# Gallus gallus COPA, Coatomer subunit alpha [H9L3L2]

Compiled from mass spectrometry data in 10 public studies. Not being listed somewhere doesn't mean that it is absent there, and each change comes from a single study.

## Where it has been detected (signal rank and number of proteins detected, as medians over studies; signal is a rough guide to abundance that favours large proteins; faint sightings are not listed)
* bursa of Fabricius (Gallus gallus with Reticuloendotheliosis virus); #60 of 5600 (1 study)
* embryonic fibroblasts; #100 of 2300 (1 study)
* DT40 cells; #250 of 5100 (2 studies, 220 to 280)
* chondrogenic micromass culture; #330 of 5900 (1 study)
* brain; #440 of 6300 (1 study)
* liver; #460 of 3300 (2 studies, 410 to 520)
* midbrain; #730 of 5800 (1 study)
* skeletal muscle; #460 of 1000 (1 study)

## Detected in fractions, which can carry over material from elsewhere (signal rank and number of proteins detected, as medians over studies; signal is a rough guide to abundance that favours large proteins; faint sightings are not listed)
* DT40 cells, chromatin; #770 of 4200 (1 study)

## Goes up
* chondrogenic micromass cultures from chicken embryonic limb bud chondroprogenitor cells | day 15 vs day 1 of chondrogenic culture | 2.1-fold (n=3)
* chondrogenic micromass cultures from chicken embryonic limb bud chondroprogenitor cells | day 6 vs day 1 of chondrogenic culture | 2.3-fold (n=3)

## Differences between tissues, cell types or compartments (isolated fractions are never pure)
* Gallus gallus embryo cells | migrasomes (collagen) vs cell body | 1.4-fold higher (n=3)